# GATB, Glutamyl-tRNA(Gln) amidotransferase subunit B, mitochondrial in Chlorocebus sabaeus

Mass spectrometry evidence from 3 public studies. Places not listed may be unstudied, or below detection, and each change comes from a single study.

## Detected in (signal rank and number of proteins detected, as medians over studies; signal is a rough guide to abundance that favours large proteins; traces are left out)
  Vero E6 cells | #1800 of 5100 (2 studies, 840 to 2800)
  Vero E6 cells (Chlorocebus sabaeus with Severe acute respiratory syndrome coronavirus 2) | #2000 of 5200 (2 studies, 1100 to 2900)
  COS-7 cells | #3800 of 7900 (1 study)